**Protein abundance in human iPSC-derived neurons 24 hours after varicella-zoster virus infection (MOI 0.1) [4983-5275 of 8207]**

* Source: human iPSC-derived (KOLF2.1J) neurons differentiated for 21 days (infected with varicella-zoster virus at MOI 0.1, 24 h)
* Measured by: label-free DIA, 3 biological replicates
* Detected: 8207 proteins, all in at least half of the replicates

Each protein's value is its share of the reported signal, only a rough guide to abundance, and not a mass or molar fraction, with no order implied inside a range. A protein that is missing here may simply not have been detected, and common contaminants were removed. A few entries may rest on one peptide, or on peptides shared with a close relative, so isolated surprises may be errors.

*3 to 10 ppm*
* ABCC4 [O15439]
* ABHD13 [Q7L211]
* ACACB [O00763]
* ACTR6 [Q9GZN1]
* AFG2A [Q8NB90]
* AKAP17A [Q02040]
* AKAP8 [O43823]
* AMIGO1 [Q86WK6]
* ANK1 [P16157]
* ARB2A [Q8WUF8]
* ARFRP1 [Q13795]
* ARHGAP36 [Q6ZRI8]
* ARHGEF17 [Q96PE2]
* ARHGEF4 [Q9NR80]
* ATAD3B [Q5T9A4]
* ATF7IP [Q6VMQ6]
* B3GALNT1 [O75752]
* BIRC2 [Q13490]
* BLTP1 [Q2LD37]
* BORCS5 [Q969J3]
* C12orf57 [Q99622]
* CACNA2D3 [Q8IZS8]
* CACNG2 [Q9Y698]
* CALB2 [P22676]
* CAMKK1 [Q8N5S9]
* CBLL1 [Q75N03]
* CCDC9 [Q9Y3X0]
* CCP110 [O43303]
* CES1 [P23141]
* CHD3 [Q12873]
* CHKB [Q9Y259]
* CLSTN1 [O94985]
* CNKSR2 [Q8WXI2]
* CNTN4 [Q8IWV2]
* CNTNAP3B/CNTNAP3/CNTNAP4 [Q96NU0]
* COA1 [Q9GZY4]
* COQ8A [Q8NI60]
* COX6A1 [P12074]
* CPB1/CPA1 [P15086]
* CTDP1 [Q9Y5B0]
* CTH [P32929]
* CUEDC1 [Q9NWM3]
* CWF19L1 [Q69YN2]
* CXXC5 [Q7LFL8]
* CYB561 [P49447]
* CYB5A [P00167]
* CYBC1 [Q9BQA9]
* CYP20A1 [Q6UW02]
* DBNDD1 [Q9H9R9]
* DCAF1 [Q9Y4B6]
* DCAF13 [Q9NV06]
* DCAF5 [Q96JK2]
* DCP1B [Q8IZD4]
* DCP2 [Q8IU60]
* DECR1 [Q16698]
* DHRS1 [Q96LJ7]
* DHX38 [Q92620]
* DNAAF10 [Q96MX6]
* DNAJC2 [Q99543]
* DNAJC30 [Q96LL9]
* DOC2B [Q14184]
* DOP1A [Q5JWR5]
* DPH1 [Q9BZG8]
* DPH2 [Q9BQC3]
* DPP10 [Q8N608]
* DYNC2H1 [Q8NCM8]
* EBNA1BP2 [Q99848]
* EED [O75530]
* EIF2AK4 [Q9P2K8]
* ELFN2/ELFN1 [Q5R3F8]
* EML5 [Q05BV3]
* ENPP4 [Q9Y6X5]
* ENSA [O43768]
* ENTPD6 [O75354]
* EPB41L5 [Q9HCM4]
* ERCC3 [P19447]
* ERCC4 [Q92889]
* ERGIC3 [Q9Y282]
* ETNK1 [Q9HBU6]
* EXT2 [Q93063]
* EXTL3 [O43909]
* FAAP100 [Q0VG06]
* FAM110B [Q8TC76]
* FAM118B [Q9BPY3]
* FBLN1 [P23142]
* FCHSD2 [O94868]
* FHIP1B [Q8N612]
* FKBP1B [P68106]
* FLCN [Q8NFG4]
* FNBP4 [Q8N3X1]
* FOXK1/FOXK2 [P85037]
* FRYL [O94915]
* GABRG2 [P18507]
* GARNL3 [Q5VVW2]
* GCAT [O75600]
* GCSH [P23434]
* GFRA1 [P56159]
* GOSR1 [O95249]
* GPRC5B [Q9NZH0]
* GRK4 [P32298]
* GRPEL2 [Q8TAA5]
* GSTCD [Q8NEC7]
* GUCY1A1 [Q02108]
* HDAC1 [Q13547]
* HDAC3 [O15379]
* HDAC8 [Q9BY41]
* HMGN5 [P82970]
* ICMT [O60725]
* INF2 [Q27J81]
* INPP4B [O15327]
* INPP5K [Q9BT40]
* INTS13 [Q9NVM9]
* INTS5 [Q6P9B9]
* IP6K1 [Q92551]
* ISCU [Q9H1K1]
* ISG20L2 [Q9H9L3]
* KAT7 [O95251]
* KCNB2/KCNB1 [Q92953]
* KCTD8 [Q6ZWB6]
* KDM5B [Q9UGL1]
* KEAP1 [Q14145]
* KIAA1191 [Q96A73]
* KLHDC8B [Q8IXV7]
* LARP4 [Q71RC2]
* LHFPL6 [Q9Y693]
* LRBA [P50851]
* LRFN5 [Q96NI6]
* LRP11 [Q86VZ4]
* LRRC49 [Q8IUZ0]
* LUM [P51884]
* LYRM1 [O43325]
* MAD1L1 [Q9Y6D9]
* MAD2L2 [Q9UI95]
* MAGED1 [Q9Y5V3]
* MCM3 [P25205]
* MCM4 [P33991]
* MED23 [Q9ULK4]
* MEGF8 [Q7Z7M0]
* MEN1 [O00255]
* MEPCE [Q7L2J0]
* METTL1 [Q9UBP6]
* METTL16 [Q86W50]
* MGAT2 [Q10469]
* MGST2 [Q99735]
* MLH1 [P40692]
* MLST8 [Q9BVC4]
* MOCS1 [Q9NZB8]
* MPG [P29372]
* MPHOSPH10 [O00566]
* MPV17 [P39210]
* MRI1 [Q9BV20]
* MRPL30 [Q8TCC3]
* MRPL51 [Q4U2R6]
* MSANTD2 [Q6P1R3]
* MTMR12 [Q9C0I1]
* MTX3 [Q5HYI7]
* MUL1 [Q969V5]
* MYL6B [P14649]
* NAA16 [Q6N069]
* NADSYN1 [Q6IA69]
* NAV2 [Q8IVL1]
* NCBP2AS2 [Q69YL0]
* NCOA2 [Q15596]
* NDUFA3 [O95167]
* NDUFAF6 [Q330K2]
* NFKB1 [P19838]
* NIP7 [Q9Y221]
* NME4 [O00746]
* NMRK1 [Q9NWW6]
* NMT2 [O60551]
* NOL10 [Q9BSC4]
* NOL11 [Q9H8H0]
* NRF1 [Q16656]
* NRSN2 [Q9GZP1]
* NSMCE1 [Q8WV22]
* NTHL1 [P78549]
* NTS [P30990]
* NUDT10 [Q8NFP7]
* OGFOD1 [Q8N543]
* ORC5 [O43913]
* OXNAD1 [Q96HP4]
* PARS2 [Q7L3T8]
* PARVA/PARVB [Q9NVD7]
* PAXBP1 [Q9Y5B6]
* PCBD2 [Q9H0N5]
* PCIF1 [Q9H4Z3]
* PCSK2 [P16519]
* PCYT1B [Q9Y5K3]
* PDCD2 [Q16342]
* PDCD4 [Q53EL6]
* PGK2 [P07205]
* PHRF1 [Q9P1Y6]
* PI4KB [Q9UBF8]
* PIK3R4 [Q99570]
* PIKFYVE [Q9Y2I7]
* PLEKHO1 [Q53GL0]
* PLPPR2 [Q96GM1]
* PLSCR3 [Q9NRY6]
* POFUT2 [Q9Y2G5]
* PON2 [Q15165]
* PPP1R3E [Q9H7J1]
* PPP4R2 [Q9NY27]
* PPWD1 [Q96BP3]
* PREX1 [Q8TCU6]
* PRMT8 [Q9NR22]
* PTOV1/MED25 [Q86YD1]
* PXYLP1 [Q8TE99]
* RAB32 [Q13637]
* RALGAPA2 [Q2PPJ7]
* RBBP6 [Q7Z6E9]
* RBM28 [Q9NW13]
* RBM34 [P42696]
* RBM45 [Q8IUH3]
* RETREG1 [Q9H6L5]
* RFC1 [P35251]
* RFC3 [P40938]
* RFX2/RFX1/RFX3 [P48378]
* RHOQ [P17081]
* RIOK1 [Q9BRS2]
* RMND5A [Q9H871]
* RNF150 [Q9ULK6]
* RPS6KC1 [Q96S38]
* SARAF [Q96BY9]
* SCML2 [Q9UQR0]
* SDC3 [O75056]
* SDF2L1 [Q9HCN8]
* SEMA4F [O95754]
* SETDB1 [Q15047]
* SFRP1 [Q8N474]
* SHC2 [P98077]
* SIAE [Q9HAT2]
* SIK3 [Q9Y2K2]
* SIN3B [O75182]
* SLC20A2/SLC20A1 [Q08357]
* SLC35B2 [Q8TB61]
* SLC36A1 [Q7Z2H8]
* SLC37A3 [Q8NCC5]
* SLC4A1AP [Q9BWU0]
* SMG6 [Q86US8]
* SNRPC [P09234]
* SSH1 [Q8WYL5]
* STX17 [P56962]
* STXBP6 [Q8NFX7]
* SYNGAP1 [Q96PV0]
* TANGO6 [Q9C0B7]
* TBC1D22B [Q9NU19]
* TBC1D9 [Q6ZT07]
* TDP1 [Q9NUW8]
* TDP2 [O95551]
* TENM3 [Q9P273]
* TGFBI [Q15582]
* THSD7B [Q9C0I4]
* TIAM1 [Q13009]
* TM2D3 [Q9BRN9]
* TMA16 [Q96EY4]
* TMEM164 [Q5U3C3]
* TMEM192 [Q8IY95]
* TMEM230 [Q96A57]
* TMEM259 [Q4ZIN3]
* TMEM9 [Q9P0T7]
* TMOD3 [Q9NYL9]
* TNFRSF10B [O14763]
* TNS1 [Q9HBL0]
* TPGS1 [Q6ZTW0]
* TPGS2 [Q68CL5]
* TRIM26 [Q12899]
* TRIM27 [P14373]
* TSC22D1 [Q15714]
* TSEN15 [Q8WW01]
* TSR1 [Q2NL82]
* TTC1 [Q99614]
* TTI1 [O43156]
* TTN/ZC3H13 [Q8WZ42]
* TTPAL [Q9BTX7]
* TUBA8 [Q9NY65]
* TYW5 [A2RUC4]
* UBL3 [O95164]
* UBR5 [O95071]
* UBR7 [Q8N806]
* UGCG [Q16739]
* UNC5B [Q8IZJ1]
* URI1 [O94763]
* USP33 [Q8TEY7]
* UTP20 [O75691]
* UTP25 [Q68CQ4]
* VARS2 [Q5ST30]
* WDR46 [O15213]
* WDR70 [Q9NW82]
* WTAP [Q15007]
* XKR6 [Q5GH73]
* YEATS4 [O95619]
* YIPF6 [Q96EC8]
* ZNF618 [Q5T7W0]